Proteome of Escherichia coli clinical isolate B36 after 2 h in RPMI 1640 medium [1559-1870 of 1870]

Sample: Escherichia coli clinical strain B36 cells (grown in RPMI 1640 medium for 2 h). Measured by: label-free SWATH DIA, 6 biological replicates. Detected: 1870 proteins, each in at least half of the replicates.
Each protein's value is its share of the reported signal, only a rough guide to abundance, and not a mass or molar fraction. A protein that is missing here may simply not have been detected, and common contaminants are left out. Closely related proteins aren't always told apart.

| rank | gene | protein id | share (ppm) |
| --- | --- | --- | --- |
| 1559 | aroL | P0A6E1 | 14 |
| 1560 | dnaE | P10443 | 13 |
| 1561 | ycdX | P75914 | 13 |
| 1562 | metF | P0AEZ1 | 13 |
| 1563 | ygbI | P52598 | 13 |
| 1564 | bamE | P0A937 | 13 |
| 1565 | psiF | P0AFM4 | 13 |
| 1566 | yjjA | P18390 | 13 |
| 1567 | hsdS | P05719 | 13 |
| 1568 | emtA | P0C960 | 13 |
| 1569 | anmK | P77570 | 13 |
| 1570 | sfsA | P0A823 | 13 |
| 1571 | tdcA | P0ACQ7 | 13 |
| 1572 | uxuR | P39161 | 13 |
| 1573 | asnC | P0ACI6 | 13 |
| 1574 | waaC | P24173 | 13 |
| 1575 | lolC | P0ADC3 | 13 |
| 1576 | rdsA | P37631 | 13 |
| 1577 | fsaB | P32669 | 13 |
| 1578 | rpoS | P13445 | 13 |
| 1579 | yjjV | P39408 | 13 |
| 1580 | zapE | P64612 | 12 |
| 1581 | acpH | P21515 | 12 |
| 1582 | napG | P0AAL3 | 12 |
| 1583 | metAS | P07623 | 12 |
| 1584 | rlmA | P36999 | 12 |
| 1585 | dgcP | P76245 | 12 |
| 1586 | narX | P0AFA2 | 12 |
| 1587 | ulaD | P39304 | 12 |
| 1588 | ydjF | P77721 | 12 |
| 1589 | ycaN | P75836 | 12 |
| 1590 | yejM | P0AD27 | 12 |
| 1591 | amiC | P63883 | 12 |
| 1592 | ubiX | P0AG03 | 12 |
| 1593 | iraP | P0AAN9 | 12 |
| 1594 | recQ | P15043 | 12 |
| 1595 | dcuA | P0ABN5 | 12 |
| 1596 | yaeR | P52096 | 12 |
| 1597 | ubiJ | P0ADP7 | 12 |
| 1598 | tatE | P0A843 | 12 |
| 1599 | recR | P0A7H6 | 12 |
| 1600 | nei | P50465 | 12 |
| 1601 | speD | P0A7F6 | 12 |
| 1602 | nfi | P68739 | 12 |
| 1603 | tatD | P27859 | 12 |
| 1604 | avtA | P09053 | 12 |
| 1605 | lgt | P60955 | 12 |
| 1606 | btuR | P0A9H5 | 11 |
| 1607 | ydjY | P76220 | 11 |
| 1608 | hisD | P06988 | 11 |
| 1609 | waaU | P27242 | 11 |
| 1610 | norV | Q46877 | 11 |
| 1611 | rseA | P0AFX7 | 11 |
| 1612 | pabC | P28305 | 11 |
| 1613 | dnaG | P0ABS5 | 11 |
| 1614 | yciT | P76034 | 11 |
| 1615 | rffG | P27830 | 11 |
| 1616 | fucI | P69922 | 11 |
| 1617 | alkB | P05050 | 11 |
| 1618 | betT | P0ABC9 | 11 |
| 1619 | sgcQ | P39364 | 11 |
| 1620 | sseB | P0AFZ1 | 11 |
| 1621 | arnC | P77757 | 11 |
| 1622 | gmhB | P63228 | 11 |
| 1623 | entF | P11454 | 11 |
| 1624 | holC | P28905 | 11 |
| 1625 | coaE | P0A6I9 | 11 |
| 1626 | dacB | P24228 | 10 |
| 1627 | djlA | P31680 | 10 |
| 1628 | hypD | P24192 | 10 |
| 1629 | nudF | Q93K97 | 10 |
| 1630 | grxA | P68688 | 10 |
| 1631 | glnK | P0AC55 | 10 |
| 1632 | exbB | P0ABU7 | 10 |
| 1633 | ydaV | P77546 | 10 |
| 1634 | hemF | P36553 | 10 |
| 1635 | ybdG | P0AAT4 | 10 |
| 1636 | btsR | P0AFT5 | 10 |
| 1637 | folM | P0AFS3 | 10 |
| 1638 | holE | P0ABS8 | 9.9 |
| 1639 | feoB | P33650 | 9.8 |
| 1640 | ispE | P62615 | 9.8 |
| 1641 | yhhM | P37615 | 9.8 |
| 1642 | feoA | P0AEL3 | 9.7 |
| 1643 | zntB | P64423 | 9.7 |
| 1644 | selO | P77649 | 9.6 |
| 1645 | tusA | P0A890 | 9.5 |
| 1646 | dusA | P32695 | 9.5 |
| 1647 | gatR | P36930 | 9.5 |
| 1648 | amiD | P75820 | 9.4 |
| 1649 | smpB | P0A832 | 9.4 |
| 1650 | glnL | P0AFB5 | 9.4 |
| 1651 | malY | P23256 | 9.3 |
| 1652 | dtd | P0A6M4 | 9.3 |
| 1653 | ykgG | P77433 | 9.3 |
| 1654 | treF | P62601 | 9.3 |
| 1655 | truA | P07649 | 9.3 |
| 1656 | yjfP | P39298 | 9.2 |
| 1657 | tar | P07017 | 9.2 |
| 1658 | fruK | P0AEW9 | 9.2 |
| 1659 | btsT | P39396 | 9.2 |
| 1660 | waaY | P27240 | 9.1 |
| 1661 | exoX | P0AEK0 | 9.1 |
| 1662 | rssB | P0AEV1 | 9.1 |
| 1663 | epmA | P0A8N7 | 9.1 |
| 1664 | agaR | P0ACK2 | 9.1 |
| 1665 | deoR | P0ACK5 | 9.1 |
| 1666 | gspG | P41442 | 9 |
| 1667 | tdcB | P0AGF6 | 9 |
| 1668 | gcvH | P0A6T9 | 9 |
| 1669 | cdh | P06282 | 9 |
| 1670 | nadD | P0A752 | 8.9 |
| 1671 | hycG | P16433 | 8.9 |
| 1672 | ampD | P13016 | 8.8 |
| 1673 | hybD | P37182 | 8.8 |
| 1674 | zraR | P14375 | 8.8 |
| 1675 | paeA | P0AE45 | 8.7 |
| 1676 | mrdA | P0AD65 | 8.6 |
| 1677 | yfjD | P37908 | 8.5 |
| 1678 | yaiI | P0A8D3 | 8.5 |
| 1679 | dapF | P0A6K1 | 8.4 |
| 1680 | rpiR | P0ACS7 | 8.4 |
| 1681 | recG | P24230 | 8.4 |
| 1682 | apaH | P05637 | 8.3 |
| 1683 | dam | P0AEE8 | 8.3 |
| 1684 | ykgE | P77252 | 8.3 |
| 1685 | mglA | P0AAG8 | 8.2 |
| 1686 | mntR | P0A9F1 | 8.2 |
| 1687 | nemA | P77258 | 8.2 |
| 1688 | rluA | P0AA37 | 8.2 |
| 1689 | moaD | P30748 | 8.2 |
| 1690 | nfo | P0A6C1 | 8.2 |
| 1691 | ybbP | P77504 | 8.2 |
| 1692 | btuF | P37028 | 8.1 |
| 1693 | nudC | P32664 | 8.1 |
| 1694 | ybhA | P21829 | 8.1 |
| 1695 | mreC | P16926 | 8 |
| 1696 | yfhH | P37767 | 8 |
| 1697 | rlmH | P0A8I8 | 7.9 |
| 1698 | mutM | P05523 | 7.8 |
| 1699 | ygeY | P65807 | 7.8 |
| 1700 | matP | P0A8N0 | 7.8 |
| 1701 | uidA | P05804 | 7.8 |
| 1702 | ftsQ | P06136 | 7.7 |
| 1703 | pspF | P37344 | 7.6 |
| 1704 | holD | P28632 | 7.6 |
| 1705 | gsiA | P75796 | 7.6 |
| 1706 | envZ | P0AEJ4 | 7.6 |
| 1707 | yedP | P76329 | 7.5 |
| 1708 | yqgF | P0A8I1 | 7.5 |
| 1709 | tyrA | P07023 | 7.5 |
| 1710 | yjiN | P39385 | 7.5 |
| 1711 | ycjG | P51981 | 7.4 |
| 1712 | yggL | P38521 | 7.4 |
| 1713 | waaB | P27127 | 7.4 |
| 1714 | yejL | P0AD24 | 7.4 |
| 1715 | nrfC | P0AAK7 | 7.4 |
| 1716 | pgrR | P77333 | 7.3 |
| 1717 | yefM | P69346 | 7.3 |
| 1718 | greB | P30128 | 7.3 |
| 1719 | yacL | P0A8E5 | 7.3 |
| 1720 | ygfA | P0AC28 | 7.3 |
| 1721 | tilS | P52097 | 7.3 |
| 1722 | qseB | P52076 | 7.3 |
| 1723 | ydcJ | P76097 | 7.3 |
| 1724 | ampC | P00811 | 7.2 |
| 1725 | yjcE | P32703 | 7.1 |
| 1726 | pdhR | P0ACL9 | 7.1 |
| 1727 | smf | P30852 | 7.1 |
| 1728 | cspG | P0A978 | 7.1 |
| 1729 | atoS | Q06067 | 7 |
| 1730 | hyaE | P19931 | 7 |
| 1731 | xylF | P37387 | 6.9 |
| 1732 | allE | P75713 | 6.9 |
| 1733 | ada | P06134 | 6.9 |
| 1734 | cydC | P23886 | 6.9 |
| 1735 | cyaA | P00936 | 6.9 |
| 1736 | nikR | P0A6Z6 | 6.8 |
| 1737 | wecG | P27836 | 6.7 |
| 1738 | folK | P26281 | 6.7 |
| 1739 | hdfR | P0A8R9 | 6.7 |
| 1740 | flgM | P0AEM4 | 6.7 |
| 1741 | bisC | P20099 | 6.6 |
| 1742 | basS | P30844 | 6.6 |
| 1743 | mpaA | P0ACV6 | 6.6 |
| 1744 | yfbR | P76491 | 6.6 |
| 1745 | yiaJ | P37671 | 6.6 |
| 1746 | phoQ | P23837 | 6.5 |
| 1747 | ptsA | P32670 | 6.5 |
| 1748 | mlrA | P33358 | 6.4 |
| 1749 | bcsG | P37659 | 6.4 |
| 1750 | cysD | P21156 | 6.4 |
| 1751 | glcE | P52073 | 6.3 |
| 1752 | yrfF | P45800 | 6.3 |
| 1753 | nuoK | P0AFE4 | 6.3 |
| 1754 | yoaC | P64490 | 6.1 |
| 1755 | yjbB | P0AF43 | 6.1 |
| 1756 | gcvA | P0A9F6 | 6.1 |
| 1757 | araA | P08202 | 6.1 |
| 1758 | lysA | P00861 | 6 |
| 1759 | tag | P05100 | 6 |
| 1760 | sad | P76149 | 5.9 |
| 1761 | mazG | P0AEY3 | 5.9 |
| 1762 | nfrA | P31600 | 5.9 |
| 1763 | yejF | P33916 | 5.8 |
| 1764 | rfaH | P0AFW0 | 5.8 |
| 1765 | tdk | P23331 | 5.7 |
| 1766 | ygjH | P42589 | 5.7 |
| 1767 | baeS | P30847 | 5.7 |
| 1768 | dppD | P0AAG0 | 5.7 |
| 1769 | torS | P39453 | 5.6 |
| 1770 | pdeK | P37649 | 5.6 |
| 1771 | leuB | P30125 | 5.5 |
| 1772 | tusB | P45530 | 5.5 |
| 1773 | repE | P03856 | 5.4 |
| 1774 | rbsR | P0ACQ0 | 5.4 |
| 1775 | yfhG | P0AD44 | 5.3 |
| 1776 | dgcQ | P76330 | 5.3 |
| 1777 | sdaC | P0AAD6 | 5.2 |
| 1778 | rimK | P0C0U4 | 5.2 |
| 1779 | rluF | P32684 | 5.1 |
| 1780 | rspR | P0ACM2 | 5.1 |
| 1781 | xynR | P77300 | 5.1 |
| 1782 | kefG | P0A756 | 5.1 |
| 1783 | cedA | P0AE60 | 5.1 |
| 1784 | rlmD | P55135 | 5 |
| 1785 | pldA | P0A921 | 5 |
| 1786 | ulaC | P69820 | 5 |
| 1787 | ygeA | P03813 | 4.9 |
| 1788 | mutY | P17802 | 4.9 |
| 1789 | ybhF | P0A9U1 | 4.9 |
| 1790 | sbp | P0AG78 | 4.9 |
| 1791 | nrdG | P0A9N8 | 4.9 |
| 1792 | tsr | P02942 | 4.9 |
| 1793 | mobA | P32173 | 4.9 |
| 1794 | yecJ | P0AD10 | 4.8 |
| 1795 | ybcM | P77634 | 4.8 |
| 1796 | nadK | P0A7B3 | 4.8 |
| 1797 | yjjU | P39407 | 4.7 |
| 1798 | cycA | P0AAE0 | 4.7 |
| 1799 | hemA | P0A6X1 | 4.7 |
| 1800 | rbn | P0A8V0 | 4.7 |
| 1801 | fdhD | P32177 | 4.7 |
| 1802 | cheB | P07330 | 4.7 |
| 1803 | yfaZ | P76471 | 4.7 |
| 1804 | tcyN | P37774 | 4.7 |
| 1805 | yagE | P75682 | 4.7 |
| 1806 | leuD | P30126 | 4.7 |
| 1807 | mltG | P28306 | 4.5 |
| 1808 | kdpD | P21865 | 4.5 |
| 1809 | gspD | P45758 | 4.5 |
| 1810 | xylR | P0ACI3 | 4.5 |
| 1811 | glsA2 | P0A6W0 | 4.4 |
| 1812 | ggaR | P0ACM5 | 4.4 |
| 1813 | proV | P14175 | 4.4 |
| 1814 | polB | P21189 | 4.4 |
| 1815 | pbpG | P0AFI5 | 4.3 |
| 1816 | yeiR | P33030 | 4.3 |
| 1817 | rcsC | P0DMC5 | 4.3 |
| 1818 | dinI | P0ABR1 | 4.3 |
| 1819 | ebgR | P06846 | 4.3 |
| 1820 | fdnG | P24183 | 4.3 |
| 1821 | yedF | P0AA31 | 4.2 |
| 1822 | yigA | P23305 | 4.1 |
| 1823 | bcsE | P37657 | 4.1 |
| 1824 | iscR | P0AGK8 | 4.1 |
| 1825 | ulaG | P39300 | 4 |
| 1826 | lrhA | P36771 | 4 |
| 1827 | ydiJ | P77748 | 4 |
| 1828 | smrA | P76053 | 3.9 |
| 1829 | cmoM | P36566 | 3.9 |
| 1830 | rsxC | P77611 | 3.8 |
| 1831 | amiA | P36548 | 3.8 |
| 1832 | rnhA | P0A7Y4 | 3.8 |
| 1833 | sbcD | P0AG76 | 3.7 |
| 1834 | chaC | P39163 | 3.7 |
| 1835 | yacC | P0AA95 | 3.7 |
| 1836 | tdcD | P11868 | 3.7 |
| 1837 | gcl | P0AEP7 | 3.6 |
| 1838 | entB | P0ADI4 | 3.6 |
| 1839 | glrR | P0AFU4 | 3.5 |
| 1840 | katE | P21179 | 3.4 |
| 1841 | ompT | P09169 | 3.4 |
| 1842 | nrfA | P0ABK9 | 3.3 |
| 1843 | yoaE | P0AEC0 | 3.2 |
| 1844 | yfiL | P11289 | 3.2 |
| 1845 | rlhA | P76104 | 3.1 |
| 1846 | menE | P37353 | 3.1 |
| 1847 | evgS | P30855 | 2.9 |
| 1848 | macA | P75830 | 2.8 |
| 1849 | rbsD | P04982 | 2.8 |
| 1850 | gatB | P37188 | 2.8 |
| 1851 | torA | P33225 | 2.8 |
| 1852 | melR | P0ACH8 | 2.7 |
| 1853 | pldB | P07000 | 2.7 |
| 1854 | yhfZ | P45552 | 2.6 |
| 1855 | uidR | P0ACT6 | 2.4 |
| 1856 | mscM | P39285 | 2.3 |
| 1857 | mtgA | P46022 | 2.3 |
| 1858 | dusB | P0ABT5 | 2.2 |
| 1859 | flgH | P0A6S0 | 2.2 |
| 1860 | yjbD | P32685 | 2.2 |
| 1861 | intS | P37326 | 2.1 |
| 1862 | bcsQ | P0DP92 | 2.1 |
| 1863 | pabB | P05041 | 2 |
| 1864 | nemR | P67430 | 1.8 |
| 1865 | dgt | P15723 | 1.6 |
| 1866 | atoC | Q06065 | 1.1 |
| 1867 | efeB | P31545 | 1.1 |
| 1868 | torC | P33226 | 1 |
| 1869 | ybiY | P75794 | 0.93 |
| 1870 | argC | P11446 | 0.81 |